## Homo sapiens CLK4-associating serine/arginine rich protein (CLASRP)

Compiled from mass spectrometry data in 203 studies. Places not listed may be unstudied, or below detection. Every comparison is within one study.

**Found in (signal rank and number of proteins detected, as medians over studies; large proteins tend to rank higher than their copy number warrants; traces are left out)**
- cardiac organoids	#470 of 6600 (1 study)
- A673 cells	#1600 of 6300 (1 study)
- skeletal muscle	#2100 of 5100 (1 study)
- iPSC-derived retinal pigment epithelium	#2600 of 7600 (1 study)
- SEM cells	#2900 of 8100 (1 study)
- T-ALL cells	#2800 of 7500 (1 study)
- T2 cells	#2300 of 4700 (1 study)
- A549-ACE2 cells (Homo sapiens with Severe acute respiratory syndrome coronavirus 2)	#2800 of 6300 (1 study)
- MOLT-4 cells	#2600 of 5000 (1 study)
- embryonic stem cells	#3500 of 9300 (2 studies, 2700 to 4300)
- A549-ACE2 cells	#2900 of 6300 (1 study)
- pancreas	#2900 of 6200 (1 study)
- lymphoma cell lines	#3600 of 9100 (1 study)
- cancer cell lines	#3300 of 7300 (1 study)
- stem cell-derived islets	#2700 of 4700 (1 study)
- TIG-3 cells	#3200 of 6700 (1 study)
- BT-20 cells	#3600 of 8100 (1 study)
- induced neurons	#3700 of 8100 (2 studies, 920 to 6400)
- Merkel cell carcinoma xenograft tumor (Homo sapiens with Mus musculus)	#4200 of 11000 (1 study)
- RKO cells	#3400 of 7000 (1 study)
- neurons	#3100 of 5800 (1 study)
- embryoid bodies	#4100 of 9500 (1 study)
- BeWo b30 cells	#2700 of 4000 (1 study)
- induced pluripotent stem cells	#3900 of 8000 (5 studies, 2900 to 6000)
- NALM-6 cells	#3900 of 8100 (1 study)
- A549 cells (Homo sapiens with Influenza A virus)	#4100 of 8800 (2 studies, 3300 to 4900)
- NCI-H929 cells	#4100 of 8500 (1 study)
- BT-474 cells	#3100 of 4800 (1 study)
- iPSC-derived neuronal cells	#3900 of 7600 (1 study)
- double-positive cells	#3400 of 5800 (1 study)
- A375 cells	#4000 of 8000 (3 studies, 3900 to 5400)
- ERα-CALUX cells	#3100 of 4700 (1 study)
- LNCaP AI cells	#3800 of 6700 (1 study)
- GP2d cells	#3800 of 6700 (1 study)
- JJN-3 cells	#4300 of 8400 (1 study)
- SH-SY5Y cells	#4300 of 8400 (6 studies, 1300 to 5800)
- SK-MEL-147 cells	#4200 of 8000 (1 study)
- glioblastoma cells	#4000 of 7200 (1 study)
- dermal microvascular endothelial cells	#3800 of 6500 (1 study)
- KYSE-270 cells	#4300 of 8300 (1 study)
- T47D cells	#3300 of 4800 (1 study)
- MD55A3 cells	#4200 of 7700 (1 study)
- MEL202 R625G-DEG cells	#4300 of 7900 (1 study)
- fibroblasts (Homo sapiens with Human betaherpesvirus 5)	#4000 of 6900 (1 study)
- HepG2 cells	#4300 of 7800 (6 studies, 2600 to 6500)
- A549 cells (Homo sapiens with Simian adenovirus Y25 with Severe acute respiratory syndrome coronavirus 2)	#3900 of 6400 (1 study)
- THP-1 cells	#3900 of 6400 (3 studies, 3900 to 4000)
- U937 cells	#4200 of 7300 (1 study)
- BLM cells	#4300 of 7700 (1 study)
- CD34+ hematopoietic stem/progenitor cells	#4100 of 7000 (1 study)
- A549 cells	#4400 of 8000 (5 studies, 3600 to 5200)
- OCI-Ly1 cells	#4400 of 7900 (1 study)
- SNU-C5 cells (Homo sapiens with Escherichia coli)	#4700 of 9100 (1 study)
- Panc 10.05 cells	#3700 of 5500 (1 study)
- SNU-C5 cells	#4400 of 8000 (1 study)
- KBM-7 cells	#4400 of 7500 (1 study)
- K562 cells	#4200 of 7100 (8 studies, middle half 3800 to 4700)
- 293T cells (Homo sapiens with Severe acute respiratory syndrome coronavirus 2)	#4400 of 7600 (1 study)
- SW620 cells	#4300 of 7200 (2 studies, 4100 to 4500)
- Ramos cells	#4200 of 6800 (1 study)
- BT-549 cells	#4400 of 7500 (1 study)
- HFFF2 cells (Homo sapiens with Human betaherpesvirus 5)	#4200 of 6800 (1 study)
- AML cells	#4200 of 6600 (1 study)
- neural progenitor cells	#4300 of 6700 (2 studies, 4000 to 4600)
- DAOY cells	#4400 of 7000 (1 study)
- HEK293T cells	#4500 of 7600 (9 studies, middle half 3800 to 4800)
- HCT116 cells	#4400 of 7200 (7 studies, 3800 to 6000)
- 1BR3-hTERT cells	#4500 of 7400 (1 study)
- ARPE-19 cells	#4800 of 8300 (1 study)
- SW1990 cells	#4400 of 7000 (1 study)
- 293T cells	#4600 of 7600 (1 study)
- Huh7 cells (Homo sapiens with Severe acute respiratory syndrome coronavirus 2)	#4600 of 7600 (1 study)
- SW480 cells	#4900 of 8500 (2 studies, 3900 to 5800)
- TEX cells	#4300 of 6800 (1 study)
- HAP1 cells	#4500 of 7200 (8 studies, middle half 3600 to 5000)
- Hep3B2.1-7 cells	#4300 of 6600 (1 study)
- LNCaP cells	#4200 of 6300 (1 study)
- SKOV3-IP1 cells	#4200 of 6300 (1 study)
- Jurkat cells	#4600 of 7500 (5 studies, 3900 to 5000)
- LP-1 cells	#4800 of 8100 (1 study)
- OPM-2 cells	#4800 of 8100 (1 study)
- T-REx-293 cells	#5100 of 8900 (1 study)
- Flp-In T-REx 293 cells	#4900 of 8300 (1 study)
- PANC-1 cells	#4700 of 7600 (2 studies, 4300 to 5100)
- HFFF2 cells	#4400 of 6700 (1 study)
- Caco-2 cells (Homo sapiens with Severe acute respiratory syndrome coronavirus 2)	#4600 of 7400 (1 study)
- foreskin fibroblasts	#5100 of 9000 (1 study)
- OVCAR-8 cells	#4400 of 6600 (1 study)
- prostate cancer cells	#5300 of 9600 (1 study)
- Huh7 cells	#5100 of 8700 (4 studies, 3600 to 6000)
- N/TERT-1 keratinocytes	#4500 of 6900 (1 study)
- iPSC-derived neural cells	#5000 of 8300 (1 study)
- HT-1080 cells	#5100 of 8500 (2 studies, 4400 to 5700)
- iPSC-derived endothelial cells	#4500 of 6700 (1 study)
- MCF-7 cells	#4900 of 7800 (5 studies, 3800 to 5400)
- SU.86.86 cells	#4900 of 7900 (1 study)
- proximal tubular epithelial cells	#4400 of 6400 (1 study)
- CD4+ T cells	#4900 of 7700 (2 studies, 4400 to 5400)
- LM2 cells	#4800 of 7400 (1 study)
- A2780 cells	#4800 of 7300 (1 study)
- NCI-H2030 cells	#5000 of 7900 (1 study)
- H460 cells	#4500 of 6500 (1 study)
- U1 cells (Homo sapiens with Human immunodeficiency virus 1)	#4500 of 6400 (1 study)
- Caco-2 cells	#4800 of 7400 (1 study)
- Calu-3 cells	#4800 of 7400 (1 study)
- OVCAR-3 cells	#4800 of 7300 (1 study)
- GSC456 glioblastoma stem cells	#4700 of 7000 (1 study)
- MV4-11 cells	#4900 of 7400 (1 study)
- HEK293 cells	#5200 of 8200 (9 studies, middle half 4600 to 5600)
- MDA-MB-468 cells	#6000 of 11000 (1 study)
- pancreatic neuroendocrine neoplasm	#4800 of 7000 (1 study)
- Calu-3 cells (Homo sapiens with Severe acute respiratory syndrome coronavirus 2)	#5000 of 7400 (2 studies, 4800 to 5100)
- LPS141 cells	#5300 of 8200 (1 study)
- COR-L24 cells	#5400 of 8500 (1 study)
- U-87 MG cells	#5000 of 7400 (1 study)
- mesenchymal stem cells	#5100 of 7500 (1 study)
- Flp-In 293 cells	#5100 of 7700 (1 study)
- NCI-H1975 cells	#5200 of 7900 (1 study)
- HEK293 Flp-In cells	#5400 of 8400 (1 study)
- trophectoderm-like cells	#5500 of 8600 (1 study)
- cerebral organoids	#5200 of 7700 (2 studies, 5100 to 5200)
- A431 cells	#5300 of 8000 (2 studies, 5000 to 5600)
- A-498 cells	#5200 of 7400 (1 study)
- urothelial cells (Homo sapiens with BK polyomavirus)	#5200 of 7500 (1 study)
- MDA-MB-231 cells	#5800 of 9300 (3 studies, 4000 to 6100)
- gastric cancer cell lines	#5200 of 7500 (1 study)
- urothelial cells	#5200 of 7500 (1 study)
- SK-MEL-2 cells	#5400 of 8000 (1 study)
- prefrontal cortex	#5600 of 8500 (1 study)
- SK-MEL-28 cells	#6400 of 11000 (1 study)
- MM.1S cells	#5600 of 8300 (1 study)
- IMR-90 cells	#5700 of 8500 (1 study)
- HaCaT cells	#5900 of 9000 (2 studies, 5300 to 6500)
- DLD-1 cells	#6100 of 9300 (2 studies, 5400 to 6700)
- iPSC-derived cardiomyocytes	#6800 of 11000 (1 study)
- head and neck squamous cell carcinoma tumor	#6300 of 9200 (1 study)
- kidney tubular epithelial cells	#6300 of 9200 (1 study)
- 1321N1 cells	#6900 of 11000 (1 study)
- PC-3 cells	#6300 of 9000 (1 study)
- D283 Med cells	#6600 of 9600 (1 study)
- LS180 cells	#7300 of 11000 (1 study)

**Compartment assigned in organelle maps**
- nucleus	NCI-H1568 cells, NCI-H1975 cells, NCI-H2009 cells, NCI-H727 cells, Flp-In 293 cells, U2OS cells, SGBS preadipocytes

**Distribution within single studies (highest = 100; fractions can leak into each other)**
- KYSE-270 cells 100, COR-L24 cells 57, SU.86.86 cells 50, TT cells 37
- fractions of HEK293T cells: whole 100, microsomes 69, REEP5-positive ER membrane vesicles 29

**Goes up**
- doxycycline-induced EWSR1-FLI1 knockdown vs untreated [human EW-22 Ewing sarcoma cells with doxycycline-inducible EWSR1-FLI1 shRNA]: 1.9× (n=3)
- AAV5 triple transfection (72 h) vs mock transfection [human FreeStyle 293-F (HEK293) suspension cells]: 3.1× (n=3)
- NCGC-6782 (1 µM, 24 h) vs DMSO [human HT-1080 cells]: 1.7× (n=4)
- iPSC 201B7 vs parental dermal fibroblasts [human induced pluripotent stem cells 201B7 vs human dermal fibroblasts HDF1388 in culture]: 2.8× (n=3)
- iPSC-derived endothelial cells (day 21) vs undifferentiated iPSCs [human iPSC-derived endothelial cells vs human induced pluripotent stem cells]: 5.2× (n=3)
- JNJ-64619178 plus indisulam (96 h) vs DMSO [human PSN1 pancreatic cancer cells]: 1.7× (n=8)

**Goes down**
- cortical organoids (IDMA medium) vs undifferentiated iPSCs [10-week cortical organoids differentiated from human induced pluripotent stem cells vs human induced pluripotent stem cells (UCLiOO017-A-1 line)]: 1.8× (n=3)
- 14 days of differentiation (PBS) vs undifferentiated [human neural stem cells differentiated in culture for 14 days vs human neural stem cells in culture]: 1.9× (n=3)
- MG132 vs DMSO in cysteine-free medium [human HEK293T cells]: 1.5× (n=4)
- venetoclax-azacitidine resistant subline vs parental [human HL-60 acute myeloid leukemia cells]: 2× (n=4)
- Torin2 (24 h) vs DMSO [human HMC3 microglial cells]: 2× (n=3)
- day 2 vs day 0 of neuronal differentiation [H9 human embryonic stem cells differentiating into induced neurons by NGN2 induction]: 1.4× (n=2)
- day 13 of differentiation vs day 0 iPSCs [human Ff-I01 iPSCs differentiated into hepatocyte-like cells in 2D culture]: 1.5× (n=3)
- day 17 of differentiation vs day 0 iPSCs [human Ff-I01 iPSCs differentiated into hepatocyte-like cells in 2D culture]: 2.6× (n=2)
- day 21 of differentiation vs day 0 iPSCs [human Ff-I01 iPSCs differentiated into hepatocyte-like cells in 2D culture]: 2.3× (n=3)
- heat shock (0 h recovery) vs mock shock [NP-40-soluble proteins of human K562 cells]: 1.3× (n=3)
- long-term estrogen deprivation vs parental regular medium [human MCF7 breast cancer cells]: 1.7× (n=3)
- palbociclib (7 days) vs DMSO, in serum-containing medium [human MDA-MB-231 breast cancer cells]: 2× (n=2)
- palbociclib (7 days) vs DMSO, serum-free medium for the last 24 h [human MDA-MB-231 breast cancer cells]: 1.8× (n=3)
- crenolanib plus HPI-1 combination vs DMSO control [human MOLM-14 acute myeloid leukemia cells]: 1.4× (n=3)
- sotorasib plus JWJ-01-306 vs sotorasib alone (5 days) [human pancreatic ductal adenocarcinoma cells]: 3.7× (n=3)
- palbociclib 6 days vs 2 days [human RPE1 cells arrested in G1 with palbociclib]: 1.4× (n=3)
- palbociclib alone (enlarged) vs palbociclib plus Torin1 for 6 days [human RPE1 cells arrested in G1 with palbociclib]: 1.3× (n=3)
- enlarged cells vs contact-inhibited cells, both in palbociclib for 6 days [human RPE1 cells arrested in G1 with palbociclib]: 1.3× (n=3)
- prostratin vs untreated [human U1 promonocytic cells latently infected with HIV-1]: 1.5× (n=3)

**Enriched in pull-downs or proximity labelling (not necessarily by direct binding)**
- BRD9-TurboID vs mCherry-TurboID control [streptavidin pull-downs of biotinylated proteins from human A549 cells expressing BRD9-TurboID vs streptavidin pull-downs of biotinylated proteins from human A549 cells expressing mCherry-TurboID]: 8.5× (n=3)
- DHX15 pull-down vs control IgG [immunoprecipitates from cultured human cells carrying a control Renilla sgRNA]: quantified only in DHX15 IP (n=3)
- XIST RNA FISH+ labeling vs control [streptavidin pull-downs of biotinylated proteins from fixed human cultured cells]: quantified only in XIST FISH+ (n=3)
- BirA*-ARGLU1 pull-down vs BirA* alone, both vehicle-treated [BioID streptavidin pull-downs of BirA*-ARGLU1 from human Flp-In T-REx 293 cells vs streptavidin pull-downs of BirA* control from human Flp-In T-REx 293 cells]: quantified only in ARGLU1 vehicle (n=2)
- full-length RNPS1-TurboID vs NLS-TurboID control [streptavidin pull-downs of biotinylated proteins from human HEK293 Flp-In T-REx cells expressing FLAG-TurboID constructs]: quantified only in RNPS1 full-length (n=4)
- full-length RNPS1-UltraID vs NLS-UltraID control [streptavidin pull-downs of biotinylated proteins from human HEK293 Flp-In T-REx cells expressing Myc-UltraID constructs]: quantified only in RNPS1 full-length (n=4)
- YAP1 antibody IP in parental cells vs YAP1 antibody IP in YAP1 knockout cells [endogenous immunopurifications from human HEK293A cells]: 2.1× (n=3)
- EGFP-RBM10 pull-down vs EGFP alone, both untreated [anti-GFP pull-downs from human HEK293T cells expressing EGFP-RBM10 vs anti-GFP pull-downs from human HEK293T cells expressing EGFP]: quantified only in RBM10 untreated (n=3)
- GFP-PP1-NIPP1 pull-down vs GFP alone [anti-GFP pull-downs from human HEK293T cells]: quantified only in GFP-PP1-NIPP1 (n=3)
- Flag-YTHDC1 pull-down vs empty vector pull-down [anti-FLAG pull-downs from human HEK293T cells]: 3.5× (n=3)
- probe BG135 pull-down vs control beads [streptavidin bead pull-downs from lysate of human INA-6 myeloma cells]: quantified only in probe BG135 (n=3)
- EV RNA-tagged pull-down vs control, 5 h co-incubation [RNA-binding protein pull-downs from human Jurkat T cells co-incubated with EVs from RBE cells]: quantified only in EV RNA 5 h (n=3)
- NS5 BioID vs negative control [BioID proximity-labelled proteins from human T-REx HEK293 cells]: quantified only in NS5 (n=4)
- TurboID-TAp53β pull-down vs TurboID alone [streptavidin pull-downs from human U2OS Flp-In T-REx cells expressing TurboID fusions, induced with tetracycline for 24 h]: 2.9× (n=3)
- TurboID-Δ133p53α pull-down vs TurboID alone [streptavidin pull-downs from human U2OS Flp-In T-REx cells expressing TurboID fusions, induced with tetracycline for 24 h]: 2.5× (n=3)
- TurboID-Δ133p53β pull-down vs TurboID alone [streptavidin pull-downs from human U2OS Flp-In T-REx cells expressing TurboID fusions, induced with tetracycline for 24 h]: 2.4× (n=3)

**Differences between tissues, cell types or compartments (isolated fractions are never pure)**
- nucleus vs cytosol, resting cells [Homo sapiens CD4+ T cells]: 3.1× higher (n=3)
- foreskin fibroblasts vs H9 embryonic stem cells [Homo sapiens]: 1.3× lower (n=3)
- nuclear vs cytoplasmic fraction, mock-infected [Homo sapiens foreskin fibroblasts]: quantified only in Nucleus mock (n=3)
- nuclear fraction vs cytoplasmic fraction [Homo sapiens HEK293F cells]: quantified only in nucleus input (n=4)
- microsomes vs cell lysate [human HEK293T cells expressing cleavable epitope-tagged REEP5]: 1.5× lower (n=3)
- hSYN1::dTomato+ neurons vs SOX2::EGFP+ progenitors at day 40 [Homo sapiens]: 1.6× higher (n=3)
- RKO cells vs iPSCs [Homo sapiens]: 2.6× higher (n=3)

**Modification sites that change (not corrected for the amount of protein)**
- S263 phosphorylation (Q8N2M8): 30 min anti-IgM stimulation vs unstimulated, both with DMSO solvent [human BL-2 Burkitt lymphoma cells]: 3.3× lower (n=2)
- S285 phosphorylation (Q8N2M8): okadaic acid vs untreated [human retinal pigment epithelial cells]: 1.5× lower (n=3)
- S285 phosphorylation (Q8N2M8): 2 µM rosiglitazone vs solvent control [differentiated human SGBS adipocytes at day 12]: 2.2× higher (n=4)
- S285 phosphorylation (Q8N2M8): differentiated adipocytes (solvent) vs preadipocytes [differentiated human SGBS adipocytes at day 12 vs human SGBS preadipocytes]: 3.1× lower (n=4)
- S288 phosphorylation (Q8N2M8): differentiated adipocytes (solvent) vs preadipocytes [differentiated human SGBS adipocytes at day 12 vs human SGBS preadipocytes]: quantified only in preadipocytes (n=4)
- S294 phosphorylation (Q8N2M8): cisplatin for 24 h vs untreated, V5 control cells [human OVCAR5 ovarian cancer cells]: 1.8× lower (n=4)
- S294 phosphorylation (Q8N2M8): vvDD-IL2 vaccinia virus infection vs mock [human PANC-1 pancreatic carcinoma cells]: 1.3× lower (n=4)
- S294 phosphorylation (Q8N2M8): DYRK1B-SFB overexpression (doxycycline, 36 h) vs DYRK1B control line [human RPE1 epithelial cells]: 1.5× lower (n=2)
- S294 phosphorylation (Q8N2M8): kinase-dead DYRK1A(K188R)-SFB vs wild-type DYRK1A-SFB overexpression [human RPE-1 retinal pigment epithelial cells]: 1.4× higher (n=4)
- S331 phosphorylation (Q8N2M8): SARS-CoV-2 infection (24 h) vs mock [human A549-ACE2 cells]: 2.5× lower (n=3)
- S335 phosphorylation (Q8N2M8): semaglutide (100 nM) vs buffer with 10 mM glucose [human pancreatic islets from an organ donor]: 9.4× lower (n=4)
- S335 phosphorylation (Q8N2M8): hypoxia and glucose deprivation vs normoxia and glucose-replete [human T24 bladder cancer cells]: 4.6× higher (n=3)
- S454 phosphorylation (Q8N2M8): 10% serum (10 min) vs untreated [human HaCaT cells]: 2.2× lower (n=4)
- S456 phosphorylation (Q8N2M8): MRTX1257 (24 h) vs DMSO [human NCI-H358 lung cancer cells]: 1.4× higher (n=4)
- S456 phosphorylation (Q8N2M8): 10% serum (10 min) vs untreated [human HaCaT cells]: 2.3× lower (n=4)
- S456 phosphorylation (Q8N2M8): MRTX1257 (24 h) vs DMSO [human MIA PaCa-2 pancreatic cancer cells]: 1.4× higher (n=4)
- S456 phosphorylation (Q8N2M8): okadaic acid vs untreated [human retinal pigment epithelial cells]: 1.4× lower (n=3)
- S456 phosphorylation (Q8N2M8): LB-100 (4 µM, 12 h) vs untreated [human SW-480 colorectal adenocarcinoma cells]: 1.5× lower (n=4)
- S456 phosphorylation (Q8N2M8): MRTX1257 (72 h) vs DMSO [human SW837 colorectal cancer cells]: 1.4× higher (n=4)
- S475 phosphorylation (Q8N2M8): MRTX1257 (72 h) vs DMSO [human SW837 colorectal cancer cells]: 3.5× higher (n=4)
- S531 phosphorylation (Q8N2M8): MRTX1257 (72 h) vs DMSO [human SW837 colorectal cancer cells]: 2.6× higher (n=4)
- S533 phosphorylation (Q8N2M8): MRTX1257 (72 h) vs DMSO [human SW837 colorectal cancer cells]: 2.4× higher (n=4)
- S547 phosphorylation (Q8N2M8): 30 min anti-IgM stimulation vs unstimulated, both with DMSO solvent [human BL-2 Burkitt lymphoma cells]: 1.7× lower (n=2)
- S547 phosphorylation (Q8N2M8): activation for 15 min vs unstimulated [human Jurkat T cells]: 1.7× lower (n=3)
- S547 phosphorylation (Q8N2M8): vvDD-IL2 vaccinia virus infection vs mock [human PANC-1 pancreatic carcinoma cells]: 1.4× lower (n=4)
- S547 phosphorylation (Q8N2M8): USP7 inhibitor (2 h) vs untreated [human retinal pigment epithelial cells]: 2× lower (n=3)
- S547 phosphorylation (Q8N2M8): USP7 inhibitor (4 h) vs untreated [human retinal pigment epithelial cells]: 2.2× lower (n=2)
- S547 phosphorylation (Q8N2M8): differentiated adipocytes (solvent) vs preadipocytes [differentiated human SGBS adipocytes at day 12 vs human SGBS preadipocytes]: quantified only in preadipocytes (n=4)
- S547 phosphorylation (Q8N2M8): SCF (8 min) vs untreated [human skin-derived mast cells cultured from skin]: 2.7× lower (n=3)
- T296 phosphorylation (Q8N2M8): DYRK1B-SFB overexpression (doxycycline, 36 h) vs DYRK1B control line [human RPE1 epithelial cells]: 1.6× higher (n=2)
- T573 phosphorylation (Q8N2M8): LB-100 (4 µM, 12 h) vs untreated [human SW-480 colorectal adenocarcinoma cells]: 2.4× higher (n=4)